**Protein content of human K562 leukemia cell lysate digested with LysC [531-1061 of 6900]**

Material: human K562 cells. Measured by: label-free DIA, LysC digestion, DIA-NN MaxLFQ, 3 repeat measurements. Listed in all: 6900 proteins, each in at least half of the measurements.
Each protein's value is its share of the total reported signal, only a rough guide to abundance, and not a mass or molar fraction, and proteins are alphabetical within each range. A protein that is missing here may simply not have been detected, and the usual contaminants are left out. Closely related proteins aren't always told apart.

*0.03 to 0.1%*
- ACAT2
- ACIN1
- AKR1C2
- ANXA11
- ARPC4
- ATP1A1
- ATP5PD
- BTF3L4
- CAPZA1
- COX4I1
- DDX1
- DDX6
- DNAJA1
- ENO2
- HADHB
- IDH1
- MAPRE1
- MCM5
- MYH10
- NOLC1
- NUFIP2
- PAF1
- PAFAH1B2
- PFDN6
- PPIH
- PSMD14
- RAB11B
- RNH1
- RPA2
- RPA3
- RTCB
- RUVBL1
- STRAP
- TFRC
- TRAP1
- TXNDC17
- TXNDC5
- USP7
- VRK1

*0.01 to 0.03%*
- ABCE1
- ABCF2
- ABHD14B
- ACADM
- ACADVL
- ACOT13
- ACOT7
- ACP1
- ACSL3
- ACTL6A
- ACTR1A
- ACTR2
- ACY1
- ADK
- AFG3L2
- AGL
- AHNAK
- AK1
- AKR1A1
- AKR1C3
- AP2A1
- AP2B1
- AP2M1
- ARCN1
- ARF1
- ARL8B
- ARPC1B
- ARPC3
- ATL3
- ATP1B3
- ATP5IF1
- ATP5MG
- ATP5MJ
- ATP5PB
- ATP6V1A
- ATP6V1B2
- ATP6V1E1
- BAG2
- BCAT2
- BCCIP
- BCLAF1
- BLMH
- BOLA2
- BRAP
- BRIX1
- BUB3
- BZW2
- CAPN1
- CAPNS1
- CARHSP1
- CARS1
- CAT
- CBS
- CBX1
- CBX5
- CCAR1
- CCDC47
- CDK1
- CDK11B
- CDK2
- CELF1
- CEP170
- CHAF1A
- CHAMP1
- CHCHD3
- CHORDC1
- CHTOP
- CIAPIN1
- CIP2A
- CISD2
- CKAP5
- CLIC2
- CLIC4
- CLTB
- CLTC
- CMBL
- CMTR1
- CNN2
- CNPY2
- COPA
- COPB2
- COPZ1
- COTL1
- COX6C
- CPOX
- CPSF6
- CRYZL1
- CSDE1
- CSE1L
- CSNK1A1
- CSNK2B
- CSTB
- CTH
- CTTN
- CYB5B
- CYB5R3
- CYC1
- DAP
- DBN1
- DCTN2
- DDOST
- DDT
- DDX17
- DDX18
- DDX19B
- DDX46
- DECR1
- DHX15
- DIABLO
- DIAPH1
- DIP2B
- DKC1
- DLST
- DNAJA2
- DNAJB1
- DNAJB11
- DNAJC3
- DNM2
- DRG1
- DSTN
- DTYMK
- DYNC1LI1
- DYNLL1
- EBNA1BP2
- ECI1
- ECI2
- EEA1
- EEF1E1
- EFTUD2
- EIF1
- EIF2B5
- EIF3A
- EIF3B
- EIF3C
- EIF3D
- EIF3G
- EIF3H
- EIF3K
- EIF4A2
- EIF4G1
- EIF5
- EIF5B
- EIF6
- ELP3
- EML4
- ENSA
- EPB41L2
- ERCC6L
- ERP44
- ESF1
- ESYT1
- ETF1
- FAF1
- FAH
- FAM98A
- FARSB
- FBL
- FDXR
- FKBP1A
- FKBP2
- FKBP5
- FKBP8
- G3BP1
- G3BP2
- GAR1
- GATD3
- GCN1
- GDPD1
- GFM1
- GFPT1
- GLOD4
- GLRX3
- GLUD1
- GNPNAT1
- GOLGA4
- GORASP2
- GRB2
- GRHPR
- GSPT2
- GSTK1
- GTF2I
- GTPBP4
- H1-10
- HADH
- HARS1
- HAT1
- HAUS6
- HCLS1
- HDAC1
- HDAC2
- HEBP2
- HMGN1
- HNRNPUL2
- HP1BP3
- HSD17B4
- HUWE1
- IARS1
- IDH2
- IDH3A
- IMMT
- IPO7
- IQGAP1
- ISOC1
- KDM3B
- KIF2C
- KIF5B
- KIN
- KPNA2
- KPNA3
- KTN1
- LAP3
- LARP1
- LARS1
- LASP1
- LBR
- LETM1
- LIMD1
- LMAN1
- LMAN2
- LMNB2
- LONP1
- LRPPRC
- LRRC47
- LSM2
- LSM3
- LSM6
- LSM7
- LUC7L3
- LYAR
- LYPLA1
- MAGEB1
- MAGEB2
- MAP1A
- MAP1B
- MAP2K1
- MAP2K2
- MAPK3
- MAPRE2
- MAT2A
- MBNL1
- MCM2
- MCM3
- MCM4
- MCM6
- MCM7
- MCTS1
- MCTS2
- MORC3
- MPRIP
- MRPS22
- MRTO4
- MTA2
- MTDH
- MTHFD1
- MTPN
- MYCBP
- MYDGF
- MYL12B/MYL12A
- MYL4
- MYL6
- MYL6B
- NAA15
- NAA50
- NAMPT
- NAPG
- NDUFA8
- NDUFAB1
- NDUFAF4
- NDUFB10
- NDUFS2
- NDUFS3
- NKAP
- NMT1
- NOP56
- NOP58
- NOSIP
- NPEPPS
- NQO2
- NSFL1C
- NSUN2
- NUCB1
- NUCKS1
- NUDT5
- NUP153
- NUP214
- NUP62
- NUSAP1
- NUTF2
- OAT
- OTUB1
- OXCT1
- PAK2
- PCNP
- PDCD6
- PDHB
- PDLIM1
- PFAS
- PGRMC1
- PGRMC2
- PHPT1
- PICALM
- PKLR
- PLIN3
- PLS1
- PMPCA
- PNN
- PNO1
- POLR3B
- PPIE
- PPIG
- PPIL1
- PPME1
- PPP1CA
- PPP1R14B
- PPP2CA
- PRKCB
- PRKDC
- PRMT1
- PRPF40A
- PRPF8
- PRPS2
- PSAP
- PSIP1
- PSMB2
- PSMB3
- PSMB5
- PSMC2
- PSMC4
- PSMD1
- PSMD12
- PSMD13
- PSMD2
- PSMD4
- PSMD5
- PSMD8
- PSMD9
- PSME1
- PTRH2
- PUF60
- PYCR1
- PYCR2
- QKI
- RAB1B
- RAB2A
- RAB5C
- RAB6B
- RAB7A
- RAB8A
- RAC1
- RAC2
- RAE1
- RALA
- RALB
- RANBP2
- RAP1GDS1
- RARS1
- RBM14
- RBM28
- RBM34
- RBM39
- RDH13
- REXO2
- RHOC
- RPL37
- RPS26
- RRM1
- RSL1D1
- RTCA
- RTN3
- RTRAF
- RUVBL2
- S100A13
- SAE1
- SAFB
- SAMSN1
- SAP18
- SAR1A
- SBDS
- SDF2L1
- SDHA
- SDHB
- SEC24C
- SEC61G
- SEPTIN11
- SEPTIN2
- SEPTIN7
- SEPTIN9
- SERPINB6
- SERPINH1
- SF3A1
- SF3A3
- SF3B1
- SF3B3
- SF3B6
- SFXN1
- SGO1
- SGTA
- SKP1
- SLC16A1
- SLC1A4
- SLC1A5
- SLC25A1
- SLC3A2
- SLIRP
- SMAD4
- SMAP
- SMARCA5
- SMARCC1
- SMS
- SNAP29
- SNCG
- SNRNP200
- SNRPA
- SNRPB/SNRPN
- SNRPE
- SOD1
- SOD2
- SORD
- SPCS1
- SRP54
- SRP72
- SRPK2
- SRRM1
- SRRM2
- SRRT
- SRSF11
- SRSF4
- SRSF9
- SSBP1
- SSR1
- SSR4
- SSRP1
- STAM
- STAT5A
- STOML2
- SUCLG1
- SUGT1
- SUPT16H
- SUZ12
- TARDBP
- TASOR
- TCEA1
- TCERG1
- TCOF1
- TECR
- TES
- TFG
- TGM2
- THRAP3
- TIMM13
- TMED10
- TMEM115
- TNPO1
- TOMM40
- TOMM70
- TOP1
- TOP2A
- TPD52L2
- TPR
- TRIM25
- TRMT10C
- TSN
- TTC1
- TTLL12
- TXLNA
- TXN2
- TXNDC12
- TXNL1
- TXNRD1
- UBA2
- UBE2D3
- UBE2K
- UBE2M
- UBQLN4
- UBXN1
- UCHL5
- UFC1
- UFM1
- UQCRC2
- USO1
- USP15
- USP39
- VAPB
- VASP
- VAT1
- VBP1
- VPS35
- WDR18
- XIAP
- ZC3H11A
- ZC3H15
- ZNF207